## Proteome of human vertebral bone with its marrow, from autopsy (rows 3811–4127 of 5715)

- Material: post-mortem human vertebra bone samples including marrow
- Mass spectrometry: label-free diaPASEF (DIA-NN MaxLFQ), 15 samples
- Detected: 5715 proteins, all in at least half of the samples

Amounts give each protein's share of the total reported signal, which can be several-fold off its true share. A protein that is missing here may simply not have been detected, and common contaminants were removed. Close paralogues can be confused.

3811. Bromodomain-containing protein 4 (BRD4) [O60885]; 22 ppm
3812. Glutamate-rich WD repeat-containing protein 1 (GRWD1) [Q9BQ67]; 22 ppm
3813. E3 ubiquitin-protein ligase TRIM33 (TRIM33) [Q9UPN9]; 22 ppm
3814. CTP synthase 2 (CTPS2) [Q9NRF8]; 22 ppm
3815. Charged multivesicular body protein 7 (CHMP7) [Q8WUX9]; 22 ppm
3816. D-aminoacyl-tRNA deacylase 1 (DTD1) [Q8TEA8]; 22 ppm
3817. Complement C1q subcomponent subunit C (C1QC) [P02747]; 22 ppm, found in 12 of 15
3818. Nitric oxide-associated protein 1 (NOA1) [Q8NC60]; 22 ppm, found in 14 of 15
3819. Thioredoxin reductase 2, mitochondrial (TXNRD2) [Q9NNW7]; 22 ppm, found in 14 of 15
3820. Guanosine-3',5'-bis(diphosphate) 3'-pyrophosphohydrolase MESH1 (HDDC3) [Q8N4P3]; 22 ppm
3821. Probable ATP-dependent RNA helicase DDX20 (DDX20) [Q9UHI6]; 22 ppm, found in 13 of 15
3822. NTF2-related export protein 2 (NXT2) [Q9NPJ8]; 22 ppm
3823. WD repeat domain phosphoinositide-interacting protein 2 (WIPI2) [Q9Y4P8]; 22 ppm, found in 14 of 15
3824. Phospholipid-transporting ATPase IF (ATP11B) [Q9Y2G3]; 22 ppm
3825. Brefeldin A-inhibited guanine nucleotide-exchange protein 2 (ARFGEF2) [Q9Y6D5]; 22 ppm
3826. Starch-binding domain-containing protein 1 (STBD1) [O95210]; 22 ppm
3827. Acyl-coenzyme A diphosphatase NUDT19 (NUDT19) [A8MXV4]; 22 ppm
3828. Serine/threonine-protein kinase PAK 1 (PAK1) [Q13153]; 22 ppm
3829. Exportin-5 (XPO5) [Q9HAV4]; 22 ppm
3830. Mitochondrial disaggregase (CLPB) [Q9H078]; 22 ppm
3831. Nuclear cap-binding protein subunit 2 (NCBP2) [P52298]; 22 ppm, found in 14 of 15
3832. Exocyst complex component 6 (EXOC6) [Q8TAG9]; 22 ppm
3833. N-alpha-acetyltransferase 25, NatB auxiliary subunit (NAA25) [Q14CX7]; 22 ppm, found in 14 of 15
3834. Raftlin (RFTN1) [Q14699]; 22 ppm
3835. E3 ubiquitin-protein ligase TRIM4 (TRIM4) [Q9C037]; 22 ppm, found in 14 of 15
3836. Unconventional myosin-Id (MYO1D) [O94832]; 22 ppm
3837. Zinc finger protein 638 (ZNF638) [Q14966]; 22 ppm
3838. Protein phosphatase Slingshot homolog 3 (SSH3) [Q8TE77]; 22 ppm
3839. Zinc transporter 7 (SLC30A7) [Q8NEW0]; 22 ppm, found in 14 of 15
3840. SCY1-like protein 2 (SCYL2) [Q6P3W7]; 22 ppm
3841. Corrinoid adenosyltransferase MMAB (MMAB) [Q96EY8]; 22 ppm
3842. SAP30-binding protein (SAP30BP) [Q9UHR5]; 22 ppm
3843. Peptidyl-prolyl cis-trans isomerase NIMA-interacting 4 (PIN4) [Q9Y237]; 22 ppm
3844. Bis(5'-nucleosyl)-tetraphosphatase [asymmetrical] (NUDT2) [P50583]; 22 ppm
3845. Serine/threonine-protein phosphatase 6 regulatory subunit 2 (PPP6R2) [O75170]; 22 ppm, found in 14 of 15
3846. Disabled homolog 2 (DAB2) [P98082]; 22 ppm
3847. Coagulation factor XIII B chain (F13B) [P05160]; 22 ppm, found in 11 of 15
3848. Tyrosine--tRNA ligase, mitochondrial (YARS2) [Q9Y2Z4]; 22 ppm, found in 14 of 15
3849. Ubiquinol-cytochrome c reductase complex assembly factor 2 (UQCC2) [Q9BRT2]; 22 ppm, found in 12 of 15
3850. Probable tRNA(His) guanylyltransferase (THG1L) [Q9NWX6]; 22 ppm
3851. Leukocyte immunoglobulin-like receptor subfamily A member 3 (LILRA3) [Q8N6C8]; 22 ppm, found in 14 of 15
3852. Carboxypeptidase D (CPD) [O75976]; 22 ppm
3853. High mobility group nucleosome-binding domain-containing protein 4 (HMGN4) [O00479]; 22 ppm
3854. Retinoic acid receptor RXR-alpha (RXRA/RXRB) [P19793]; 22 ppm, found in 14 of 15
3855. Anaphase-promoting complex subunit CDC26 (CDC26) [Q8NHZ8]; 22 ppm, found in 14 of 15
3856. Small ribosomal subunit protein mS39 (PTCD3) [Q96EY7]; 22 ppm
3857. Osteomodulin (OMD) [Q99983]; 22 ppm, found in 13 of 15
3858. (3R)-3-hydroxyacyl-CoA dehydrogenase (HSD17B8) [Q92506]; 22 ppm, found in 14 of 15
3859. RAF proto-oncogene serine/threonine-protein kinase (RAF1/ARAF/BRAF) [P04049]; 22 ppm, found in 14 of 15
3860. TPR and ankyrin repeat-containing protein 1 (TRANK1) [O15050]; 22 ppm, found in 14 of 15
3861. Inositol polyphosphate-4-phosphatase type I A (INPP4A) [Q96PE3]; 22 ppm
3862. Vacuolar-sorting protein SNF8 (SNF8) [Q96H20]; 22 ppm
3863. Cysteine and glycine-rich protein 1 (CSRP1) [P21291]; 22 ppm
3864. Crooked neck-like protein 1 (CRNKL1) [Q9BZJ0]; 22 ppm
3865. Peroxisomal membrane protein 2 (PXMP2) [Q9NR77]; 22 ppm, found in 14 of 15
3866. pre-rRNA 2'-O-ribose RNA methyltransferase FTSJ3 (FTSJ3) [Q8IY81]; 22 ppm
3867. Plasmalemma vesicle-associated protein (PLVAP) [Q9BX97]; 22 ppm, found in 12 of 15
3868. Lys-63-specific deubiquitinase BRCC36 (BRCC3) [P46736]; 22 ppm
3869. Periodic tryptophan protein 2 homolog (PWP2) [Q15269]; 22 ppm, found in 12 of 15
3870. HCLS1-associated protein X-1 (HAX1) [O00165]; 22 ppm, found in 13 of 15
3871. Phospholipid-transporting ATPase ABCA7 (ABCA7) [Q8IZY2]; 22 ppm, found in 13 of 15
3872. Cyclin-dependent kinase 2-associated protein 1 (CDK2AP1) [O14519]; 22 ppm, found in 14 of 15
3873. Mitogen-activated protein kinase 9 (MAPK9) [P45984]; 22 ppm, found in 14 of 15
3874. Regulation of nuclear pre-mRNA domain-containing protein 1A (RPRD1A) [Q96P16]; 22 ppm
3875. YTH domain-containing family protein 2 (YTHDF2) [Q9Y5A9]; 22 ppm, found in 14 of 15
3876. F-box only protein 3 (FBXO3) [Q9UK99]; 22 ppm, found in 11 of 15
3877. Protein kinase C alpha type (PRKCA) [P17252]; 22 ppm, found in 14 of 15
3878. Myotubularin (MTM1) [Q13496]; 22 ppm
3879. Zinc finger CCCH domain-containing protein 18 (ZC3H18) [Q86VM9]; 22 ppm, found in 14 of 15
3880. Chromodomain-helicase-DNA-binding protein 1-like (CHD1L) [Q86WJ1]; 22 ppm
3881. Procollagen C-endopeptidase enhancer 2 (PCOLCE2) [Q9UKZ9]; 22 ppm, found in 10 of 15
3882. Galectin-9B (LGALS9B/LGALS9C) [Q3B8N2]; 22 ppm, found in 11 of 15
3883. Tudor-interacting repair regulator protein (NUDT16L1) [Q9BRJ7]; 22 ppm
3884. Dehydrogenase/reductase SDR family member 7B (DHRS7B) [Q6IAN0]; 22 ppm
3885. Torsin-2A (TOR2A) [Q5JU69]; 22 ppm
3886. Magnesium-dependent phosphatase 1 (MDP1) [Q86V88]; 22 ppm
3887. Phosphopantothenoylcysteine decarboxylase (PPCDC) [Q96CD2]; 21 ppm, found in 14 of 15
3888. Cleavage stimulation factor subunit 3 (CSTF3) [Q12996]; 21 ppm
3889. Olfactomedin-like protein 2A (OLFML2A) [Q68BL7]; 21 ppm, found in 10 of 15
3890. TNFAIP3-interacting protein 2 (TNIP2) [Q8NFZ5]; 21 ppm, found in 14 of 15
3891. Integrator complex subunit 13 (INTS13) [Q9NVM9]; 21 ppm
3892. Proline-rich protein PRCC (PRCC) [Q92733]; 21 ppm, found in 11 of 15
3893. Neutral amino acid transporter B(0) (SLC1A5) [Q15758]; 21 ppm
3894. Arf-GAP with GTPase, ANK repeat and PH domain-containing protein 2 (AGAP2) [Q99490]; 21 ppm
3895. Importin-8 (IPO8) [O15397]; 21 ppm
3896. Caveolae-associated protein 3 (CAVIN3) [Q969G5]; 21 ppm, found in 12 of 15
3897. E3 ubiquitin-protein ligase UHRF2 (UHRF2) [Q96PU4]; 21 ppm, found in 12 of 15
3898. Ribosomal protein S6 kinase alpha-1 (RPS6KA1) [Q15418]; 21 ppm
3899. Ras-related protein Rab-4B (RAB4B) [P61018]; 21 ppm
3900. Tyrosine-protein kinase JAK1 (JAK1) [P23458]; 21 ppm
3901. Transmembrane channel-like protein 6 (TMC6) [Q7Z403]; 21 ppm, found in 14 of 15
3902. Nucleoside diphosphate kinase, mitochondrial (NME4) [O00746]; 21 ppm
3903. NEDD8-activating enzyme E1 catalytic subunit (UBA3) [Q8TBC4]; 21 ppm
3904. Protein scribble homolog (SCRIB) [Q14160]; 21 ppm
3905. Guanylate-binding protein 2 (GBP2) [P32456]; 21 ppm, found in 14 of 15
3906. Golgi-resident adenosine 3',5'-bisphosphate 3'-phosphatase (BPNT2) [Q9NX62]; 21 ppm
3907. Inositol-tetrakisphosphate 1-kinase (ITPK1) [Q13572]; 21 ppm, found in 14 of 15
3908. STAM-binding protein (STAMBP) [O95630]; 21 ppm
3909. A-kinase anchor protein 13 (AKAP13) [Q12802]; 21 ppm
3910. Neural cell adhesion molecule 1 (NCAM1) [P13591]; 21 ppm
3911. 2-methoxy-6-polyprenyl-1,4-benzoquinol methylase, mitochondrial (COQ5) [Q5HYK3]; 21 ppm
3912. Rho GTPase-activating protein 30 (ARHGAP30) [Q7Z6I6]; 21 ppm
3913. Acyl-coenzyme A thioesterase 1 (ACOT1) [Q86TX2]; 21 ppm
3914. RNA-binding protein 7 (RBM7) [Q9Y580]; 21 ppm, found in 14 of 15
3915. Protein mono-ADP-ribosyltransferase PARP9 (PARP9) [Q8IXQ6]; 21 ppm, found in 13 of 15
3916. Acetyl-coenzyme A synthetase, cytoplasmic (ACSS2) [Q9NR19]; 21 ppm, found in 14 of 15
3917. MAU2 chromatid cohesion factor homolog (MAU2) [Q9Y6X3]; 21 ppm, found in 13 of 15
3918. General transcription factor II-I repeat domain-containing protein 2A (GTF2IRD2) [Q86UP8]; 21 ppm, found in 9 of 15
3919. Ataxin-3 (ATXN3) [P54252]; 21 ppm, found in 14 of 15
3920. 2-iminobutanoate/2-iminopropanoate deaminase (RIDA) [P52758]; 21 ppm
3921. BAG family molecular chaperone regulator 5 (BAG5) [Q9UL15]; 21 ppm
3922. VPS35 endosomal protein-sorting factor-like (VPS35L) [Q7Z3J2]; 21 ppm
3923. Histone-lysine N-methyltransferase 2B (KMT2B) [Q9UMN6]; 21 ppm
3924. Blood group Rh(CE) polypeptide (RHCE/RHD) [P18577]; 21 ppm
3925. Serine--tRNA ligase, mitochondrial (SARS2) [Q9NP81]; 21 ppm
3926. Nucleolar protein 9 (NOP9) [Q86U38]; 21 ppm
3927. Conserved oligomeric Golgi complex subunit 5 (COG5) [Q9UP83]; 21 ppm
3928. Transportin-2 (TNPO2) [O14787]; 21 ppm
3929. THO complex subunit 5 (THOC5) [Q13769]; 21 ppm
3930. Beclin-1 (BECN1) [Q14457]; 21 ppm, found in 14 of 15
3931. Sin3 histone deacetylase corepressor complex component SDS3 (SUDS3) [Q9H7L9]; 21 ppm, found in 11 of 15
3932. U3 small nucleolar ribonucleoprotein protein IMP4 (IMP4) [Q96G21]; 21 ppm
3933. Alpha-ketoglutarate dehydrogenase component 4 (KGD4) [P82909]; 21 ppm
3934. Cytosolic acyl coenzyme A thioester hydrolase (ACOT7) [O00154]; 21 ppm
3935. Probable rRNA-processing protein EBP2 (EBNA1BP2) [Q99848]; 21 ppm
3936. Basal cell adhesion molecule (BCAM) [P50895]; 21 ppm, found in 14 of 15
3937. FAD synthase (FLAD1) [Q8NFF5]; 21 ppm
3938. Thialysine N-epsilon-acetyltransferase (SAT2) [Q96F10]; 21 ppm, found in 14 of 15
3939. Histone deacetylase 2 (HDAC2) [Q92769]; 21 ppm
3940. Toll-like receptor 8 (TLR8) [Q9NR97]; 21 ppm
3941. ATP-dependent RNA helicase DDX54 (DDX54) [Q8TDD1]; 21 ppm
3942. Treacle protein (TCOF1) [Q13428]; 21 ppm
3943. TBC1 domain family member 23 (TBC1D23) [Q9NUY8]; 21 ppm, found in 14 of 15
3944. Lymphokine-activated killer T-cell-originated protein kinase (PBK) [Q96KB5]; 21 ppm, found in 14 of 15
3945. CCR4-NOT transcription complex subunit 9 (CNOT9) [Q92600]; 21 ppm
3946. ER degradation-enhancing alpha-mannosidase-like protein 3 (EDEM3) [Q9BZQ6]; 21 ppm, found in 14 of 15
3947. Nucleolar complex protein 4 homolog (NOC4L) [Q9BVI4]; 21 ppm
3948. Vesicle transport protein SEC20 (BNIP1) [Q12981]; 21 ppm
3949. AP-1 complex subunit gamma-like 2 (AP1G2) [O75843]; 21 ppm
3950. Mini-chromosome maintenance complex-binding protein (MCMBP) [Q9BTE3]; 21 ppm
3951. Sterile alpha motif domain-containing protein 9 (SAMD9) [Q5K651]; 21 ppm
3952. FYVE, RhoGEF and PH domain-containing protein 4 (FGD4) [Q96M96]; 21 ppm, found in 14 of 15
3953. Serine/threonine-protein kinase VRK3 (VRK3) [Q8IV63]; 21 ppm
3954. DNA replication complex GINS protein PSF3 (GINS3) [Q9BRX5]; 21 ppm, found in 14 of 15
3955. HEAT repeat-containing protein 1 (HEATR1) [Q9H583]; 21 ppm
3956. Putative inactive carboxylesterase 4 (CES1P1) [Q9UKY3]; 21 ppm, found in 11 of 15
3957. Huntingtin-interacting protein 1-related protein (HIP1R) [O75146]; 21 ppm, found in 14 of 15
3958. Splicing factor 3B subunit 4 (SF3B4) [Q15427]; 21 ppm
3959. ADP-ribosylation factor-like protein 6-interacting protein 4 (ARL6IP4) [Q66PJ3]; 21 ppm, found in 12 of 15
3960. Mitoferrin-1 (SLC25A37) [Q9NYZ2]; 21 ppm, found in 13 of 15
3961. Ribonuclease P protein subunit p30 (RPP30) [P78346]; 21 ppm
3962. Armadillo repeat-containing protein 6 (ARMC6) [Q6NXE6]; 21 ppm, found in 14 of 15
3963. Thiol S-methyltransferase TMT1B (TMT1B) [Q6UX53]; 21 ppm, found in 14 of 15
3964. Acidic fibroblast growth factor intracellular-binding protein (FIBP) [O43427]; 21 ppm, found in 13 of 15
3965. Zinc finger protein 512 (ZNF512) [Q96ME7]; 21 ppm
3966. 5-formyltetrahydrofolate cyclo-ligase (MTHFS) [P49914]; 21 ppm, found in 13 of 15
3967. Vacuolar fusion protein MON1 homolog B (MON1B) [Q7L1V2]; 21 ppm
3968. Oxysterol-binding protein-related protein 1 (OSBPL1A) [Q9BXW6]; 21 ppm
3969. Thymidine kinase, cytosolic (TK1) [P04183]; 21 ppm
3970. 5'-3' exonuclease PLD4 (PLD4) [Q96BZ4]; 21 ppm
3971. Replication factor C subunit 1 (RFC1) [P35251]; 21 ppm
3972. 45 kDa calcium-binding protein (SDF4) [Q9BRK5]; 21 ppm
3973. Transcription elongation factor A protein-like 3 (TCEAL3) [Q969E4]; 21 ppm, found in 13 of 15
3974. HIRA-interacting protein 3 (HIRIP3) [Q9BW71]; 21 ppm, found in 14 of 15
3975. H(+)/Cl(-) exchange transporter 7 (CLCN7) [P51798]; 21 ppm
3976. Metastasis-associated protein MTA1 (MTA1) [Q13330]; 21 ppm, found in 14 of 15
3977. Acyl-coenzyme A thioesterase 8 (ACOT8) [O14734]; 21 ppm, found in 13 of 15
3978. Girdin (CCDC88A) [Q3V6T2]; 21 ppm
3979. Tensin-3 (TNS3) [Q68CZ2]; 21 ppm, found in 14 of 15
3980. Pre-mRNA-splicing factor ISY1 homolog (ISY1) [Q9ULR0]; 21 ppm
3981. Hereditary hemochromatosis protein (HFE) [Q30201]; 21 ppm, found in 14 of 15
3982. E3 ubiquitin-protein ligase RNF220 (RNF220) [Q5VTB9]; 21 ppm, found in 12 of 15
3983. Frataxin, mitochondrial (FXN) [Q16595]; 21 ppm
3984. tRNA-dihydrouridine(47) synthase [NAD(P)(+)]-like (DUS3L) [Q96G46]; 21 ppm, found in 14 of 15
3985. Nucleolar complex protein 2 homolog (NOC2L) [Q9Y3T9]; 21 ppm
3986. Ribosome biogenesis protein BOP1 (BOP1) [Q14137]; 21 ppm
3987. Sulfite oxidase, mitochondrial (SUOX) [P51687]; 21 ppm
3988. Trimethyllysine dioxygenase, mitochondrial (TMLHE) [Q9NVH6]; 21 ppm
3989. Endoplasmic reticulum-Golgi intermediate compartment protein 3 (ERGIC3) [Q9Y282]; 21 ppm
3990. Ran-binding protein 6 (RANBP6) [O60518]; 21 ppm, found in 14 of 15
3991. Dihydropyrimidinase-related protein 4 (DPYSL4) [O14531]; 20 ppm, found in 12 of 15
3992. Nuclear factor of activated T-cells, cytoplasmic 2 (NFATC2) [Q13469]; 20 ppm, found in 13 of 15
3993. CDKN2A-interacting protein (CDKN2AIP) [Q9NXV6]; 20 ppm
3994. Activating signal cointegrator 1 complex subunit 1 (ASCC1) [Q8N9N2]; 20 ppm, found in 14 of 15
3995. WD repeat-containing protein 74 (WDR74) [Q6RFH5]; 20 ppm, found in 14 of 15
3996. Dystroglycan 1 (DAG1) [Q14118]; 20 ppm, found in 14 of 15
3997. FGFR1 oncogene partner 2 (FGFR1OP2) [Q9NVK5]; 20 ppm
3998. Protein MON2 homolog (MON2) [Q7Z3U7]; 20 ppm
3999. Membrane-bound glycerophospholipid O-acyltransferase 2 (MBOAT2) [Q6ZWT7]; 20 ppm, found in 14 of 15
4000. Coiled-coil domain-containing protein 9 (CCDC9) [Q9Y3X0]; 20 ppm, found in 12 of 15
4001. Equilibrative nucleoside transporter 1 (SLC29A1) [Q99808]; 20 ppm
4002. tRNA (guanine(6)-N(2))-methyltransferase THUMP3 (THUMPD3) [Q9BV44]; 20 ppm, found in 13 of 15
4003. Baculoviral IAP repeat-containing protein 1 (NAIP) [Q13075]; 20 ppm
4004. Mitochondrial glutamate carrier 2 (SLC25A18/SLC25A22) [Q9H1K4]; 20 ppm, found in 14 of 15
4005. Small ribosomal subunit protein mS40 (MRPS18B) [Q9Y676]; 20 ppm
4006. Phosphatidylinositol 4,5-bisphosphate 3-kinase catalytic subunit gamma isoform (PIK3CG) [P48736]; 20 ppm, found in 14 of 15
4007. 6-phosphofructo-2-kinase/fructose-2,6-bisphosphatase 2 (PFKFB2) [O60825]; 20 ppm
4008. Stathmin-2 (STMN2) [Q93045]; 20 ppm, found in 14 of 15
4009. Adapter molecule crk (CRK) [P46108]; 20 ppm
4010. RNA-binding protein NOB1 (NOB1) [Q9ULX3]; 20 ppm
4011. Vacuolar protein sorting-associated protein 45 (VPS45) [Q9NRW7]; 20 ppm
4012. Ubiquilin-2 (UBQLN2) [Q9UHD9]; 20 ppm, found in 10 of 15
4013. Histone RNA hairpin-binding protein (SLBP) [Q14493]; 20 ppm, found in 13 of 15
4014. Transforming growth factor-beta receptor-associated protein 1 (TGFBRAP1) [Q8WUH2]; 20 ppm, found in 14 of 15
4015. Coiled-coil domain-containing protein 77 (CCDC77) [Q9BR77]; 20 ppm, found in 12 of 15
4016. BLOC-1-related complex subunit 5 (BORCS5) [Q969J3]; 20 ppm, found in 13 of 15
4017. Proto-oncogene tyrosine-protein kinase Src (SRC) [P12931]; 20 ppm, found in 14 of 15
4018. Gamma-tubulin complex component 2 (TUBGCP2) [Q9BSJ2]; 20 ppm
4019. C-type mannose receptor 2 (MRC2) [Q9UBG0]; 20 ppm
4020. Large ribosomal subunit protein uL23m (MRPL23) [Q16540]; 20 ppm
4021. Complement factor D (CFD) [P00746]; 20 ppm
4022. Calcium-binding and coiled-coil domain-containing protein 2 (CALCOCO2) [Q13137]; 20 ppm
4023. Kelch-like ECH-associated protein 1 (KEAP1) [Q14145]; 20 ppm
4024. Reversion-inducing cysteine-rich protein with Kazal motifs (RECK) [O95980]; 20 ppm, found in 13 of 15
4025. Cyclin-dependent kinase 5 (CDK5) [Q00535]; 20 ppm
4026. Phosphatidylcholine transfer protein (PCTP) [Q9UKL6]; 20 ppm, found in 14 of 15
4027. Death-inducer obliterator 1 (DIDO1) [Q9BTC0]; 20 ppm
4028. POU domain, class 2, transcription factor 2 (POU2F2/POU2F1/POU2F3) [P09086]; 20 ppm, found in 12 of 15
4029. Histone chaperone ASF1A (ASF1A) [Q9Y294]; 20 ppm
4030. DENN domain-containing protein 3 (DENND3) [A2RUS2]; 20 ppm
4031. A-kinase anchor protein 8-like (AKAP8L) [Q9ULX6]; 20 ppm
4032. SUN domain-containing protein 1 (SUN1) [O94901]; 20 ppm
4033. L-fucose kinase (FCSK) [Q8N0W3]; 20 ppm, found in 14 of 15
4034. Angiogenin (ANG) [P03950]; 20 ppm, found in 13 of 15
4035. Peptidyl-prolyl cis-trans isomerase F, mitochondrial (PPIF) [P30405]; 20 ppm
4036. Ubiquitin carboxyl-terminal hydrolase 48 (USP48) [Q86UV5]; 20 ppm
4037. ELMO domain-containing protein 2 (ELMOD2) [Q8IZ81]; 20 ppm
4038. Haloacid dehalogenase-like hydrolase domain-containing 5 (HDHD5) [Q9BXW7]; 20 ppm, found in 14 of 15
4039. Transducin-like enhancer protein 7 (TLE7) [A0A1W2PR48]; 20 ppm, found in 8 of 15
4040. Protein SEC13 homolog (SEC13) [P55735]; 20 ppm
4041. Phosphatidylinositol 5-phosphate 4-kinase type-2 gamma (PIP4K2C) [Q8TBX8]; 20 ppm
4042. Enhancer of mRNA-decapping protein 3 (EDC3) [Q96F86]; 20 ppm, found in 13 of 15
4043. TBC1 domain family member 22A (TBC1D22A) [Q8WUA7]; 20 ppm, found in 14 of 15
4044. Lariat debranching enzyme (DBR1) [Q9UK59]; 20 ppm
4045. Nuclear pore complex protein Nup50 (NUP50) [Q9UKX7]; 20 ppm
4046. ATP synthase mitochondrial F1 complex assembly factor 1 (ATPAF1) [Q5TC12]; 20 ppm, found in 13 of 15
4047. RAC-alpha serine/threonine-protein kinase (AKT1) [P31749]; 20 ppm
4048. DENN domain-containing protein 2D (DENND2D) [Q9H6A0]; 20 ppm, found in 14 of 15
4049. E3 ubiquitin-protein ligase synoviolin (SYVN1) [Q86TM6]; 20 ppm, found in 13 of 15
4050. Low affinity immunoglobulin gamma Fc region receptor II-a (FCGR2A) [P12318]; 20 ppm, found in 14 of 15
4051. C2 domain-containing protein 5 (C2CD5) [Q86YS7]; 20 ppm
4052. Importin-11 (IPO11) [Q9UI26]; 20 ppm
4053. Vezatin (VEZT) [Q9HBM0]; 20 ppm, found in 14 of 15
4054. Probable aminopeptidase NPEPL1 (NPEPL1) [Q8NDH3]; 20 ppm, found in 14 of 15
4055. RNA-binding protein 26 (RBM26) [Q5T8P6]; 20 ppm, found in 14 of 15
4056. mRNA (2'-O-methyladenosine-N(6)-)-methyltransferase (PCIF1) [Q9H4Z3]; 20 ppm
4057. Lanosterol synthase (LSS) [P48449]; 20 ppm
4058. Protein archease (ZBTB8OS) [Q8IWT0]; 20 ppm, found in 14 of 15
4059. E3 ubiquitin-protein ligase UBR5 (UBR5) [O95071]; 20 ppm
4060. Phospholipase A2, membrane associated (PLA2G2A) [P14555]; 20 ppm, found in 11 of 15
4061. Trafficking protein particle complex subunit 13 (TRAPPC13) [A5PLN9]; 20 ppm, found in 10 of 15
4062. ATPase family AAA domain-containing protein 2B (ATAD2B) [Q9ULI0]; 20 ppm, found in 14 of 15
4063. Bifunctional UDP-N-acetylglucosamine 2-epimerase/N-acetylmannosamine kinase (GNE) [Q9Y223]; 20 ppm, found in 12 of 15
4064. NADPH:adrenodoxin oxidoreductase, mitochondrial (FDXR) [P22570]; 20 ppm, found in 14 of 15
4065. U1 small nuclear ribonucleoprotein C (SNRPC) [P09234]; 20 ppm, found in 13 of 15
4066. Large ribosomal subunit protein mL40 (MRPL40) [Q9NQ50]; 20 ppm
4067. Actin-binding LIM protein 1 (ABLIM1) [O14639]; 20 ppm
4068. Interleukin-1 receptor accessory protein (IL1RAP) [Q9NPH3]; 20 ppm, found in 14 of 15
4069. Tetratricopeptide repeat protein 9A (TTC9) [Q92623]; 20 ppm, found in 10 of 15
4070. Receptor expression-enhancing protein 5 (REEP5) [Q00765]; 20 ppm
4071. Translation initiation factor eIF2B subunit delta (EIF2B4) [Q9UI10]; 20 ppm
4072. Rap guanine nucleotide exchange factor 6 (RAPGEF6) [Q8TEU7]; 20 ppm, found in 14 of 15
4073. Integrin alpha-7 (ITGA7) [Q13683]; 20 ppm, found in 14 of 15
4074. Uncharacterized protein KIAA0930 (KIAA0930) [Q6ICG6]; 20 ppm, found in 13 of 15
4075. Transcription initiation factor TFIID subunit 4 (TAF4) [O00268]; 20 ppm, found in 12 of 15
4076. Small ribosomal subunit protein uS14m (MRPS14) [O60783]; 20 ppm, found in 13 of 15
4077. Matrix metalloproteinase-25 (MMP25) [Q9NPA2]; 20 ppm, found in 13 of 15
4078. Kinesin-like protein KIFC1 (KIFC1) [Q9BW19]; 20 ppm
4079. Leucine-rich repeat-containing protein 20 (LRRC20) [Q8TCA0]; 20 ppm, found in 14 of 15
4080. Trans-Golgi network integral membrane protein 2 (TGOLN2) [O43493]; 20 ppm
4081. Transmembrane and coiled-coil domains protein 2 (TMCC2) [O75069]; 20 ppm
4082. Tetratricopeptide repeat protein 9C (TTC9C) [Q8N5M4]; 20 ppm, found in 12 of 15
4083. Sideroflexin-3 (SFXN3) [Q9BWM7]; 20 ppm, found in 14 of 15
4084. WD repeat-containing protein 81 (WDR81) [Q562E7]; 20 ppm
4085. Protein transport protein Sec24A (SEC24A) [O95486]; 20 ppm
4086. Ribosomal protein uL30-like (RPL7L1) [Q6DKI1]; 20 ppm
4087. WD repeat-containing protein 44 (WDR44) [Q5JSH3]; 20 ppm
4088. FH1/FH2 domain-containing protein 1 (FHOD1) [Q9Y613]; 20 ppm
4089. GRB10-interacting GYF protein 2 (GIGYF2) [Q6Y7W6]; 20 ppm
4090. Complement component C8 gamma chain (C8G) [P07360]; 20 ppm, found in 12 of 15
4091. Casein kinase II subunit alpha' (CSNK2A2) [P19784]; 20 ppm
4092. GTPase IMAP family member 7 (GIMAP7) [Q8NHV1]; 20 ppm
4093. ATP-dependent clpX-like chaperone, mitochondrial (CLPX) [O76031]; 20 ppm, found in 14 of 15
4094. Coagulation factor V (F5) [P12259]; 20 ppm
4095. Protein mono-ADP-ribosyltransferase PARP4 (PARP4) [Q9UKK3]; 19 ppm, found in 14 of 15
4096. Protein PRRC1 (PRRC1) [Q96M27]; 19 ppm
4097. Alpha-1,3/1,6-mannosyltransferase ALG2 (ALG2) [Q9H553]; 19 ppm
4098. Ataxin-2-like protein (ATXN2L) [Q8WWM7]; 19 ppm
4099. Methylmalonyl-CoA epimerase, mitochondrial (MCEE) [Q96PE7]; 19 ppm
4100. Serine/threonine-protein kinase VRK2 (VRK2) [Q86Y07]; 19 ppm, found in 13 of 15
4101. SEC14-like protein 4 (SEC14L4) [Q9UDX3]; 19 ppm, found in 14 of 15
4102. Glutathione-specific gamma-glutamylcyclotransferase 2 (CHAC2) [Q8WUX2]; 19 ppm
4103. G-patch domain and KOW motifs-containing protein (GPKOW) [Q92917]; 19 ppm, found in 14 of 15
4104. Myosin light chain 6B (MYL6B) [P14649]; 19 ppm
4105. Large ribosomal subunit protein mL65 (MRPS30) [Q9NP92]; 19 ppm, found in 14 of 15
4106. Endoribonuclease LACTB2 (LACTB2) [Q53H82]; 19 ppm
4107. UAP56-interacting factor (FYTTD1) [Q96QD9]; 19 ppm, found in 13 of 15
4108. Centromere protein C (CENPC) [Q03188]; 19 ppm
4109. Prostaglandin reductase 1 (PTGR1) [Q14914]; 19 ppm, found in 14 of 15
4110. Protein transport protein Sec24B (SEC24B) [O95487]; 19 ppm
4111. Regulator of G-protein signaling 10 (RGS10) [O43665]; 19 ppm
4112. Regulator of nonsense transcripts 3B (UPF3B) [Q9BZI7]; 19 ppm
4113. Four and a half LIM domains protein 3 (FHL3) [Q13643]; 19 ppm, found in 13 of 15
4114. Inositol 1,4,5-trisphosphate-gated calcium channel ITPR2 (ITPR2) [Q14571]; 19 ppm
4115. Target of EGR1 protein 1 (TOE1) [Q96GM8]; 19 ppm, found in 12 of 15
4116. Gamma-tubulin complex component 4 (TUBGCP4) [Q9UGJ1]; 19 ppm, found in 14 of 15
4117. Catenin beta-1 (CTNNB1) [P35222]; 19 ppm, found in 14 of 15
4118. Mitochondrial chaperone BCS1 (BCS1L) [Q9Y276]; 19 ppm
4119. Neural cell adhesion molecule L1-like protein (CHL1) [O00533]; 19 ppm
4120. Chromosome alignment-maintaining phosphoprotein 1 (CHAMP1) [Q96JM3]; 19 ppm
4121. Macrophage-expressed gene 1 protein (MPEG1) [Q2M385]; 19 ppm
4122. Mitogen-activated protein kinase kinase kinase 4 (MAP3K4) [Q9Y6R4]; 19 ppm
4123. Large ribosomal subunit protein mL39 (MRPL39) [Q9NYK5]; 19 ppm
4124. E3 ubiquitin-protein ligase TTC3 (TTC3) [P53804]; 19 ppm, found in 12 of 15
4125. Phosphatidylinositol-glycan-specific phospholipase D (GPLD1) [P80108]; 19 ppm, found in 11 of 15
4126. H/ACA ribonucleoprotein complex subunit 3 (NOP10) [Q9NPE3]; 19 ppm, found in 14 of 15
4127. Pogo transposable element with ZNF domain (POGZ) [Q7Z3K3]; 19 ppm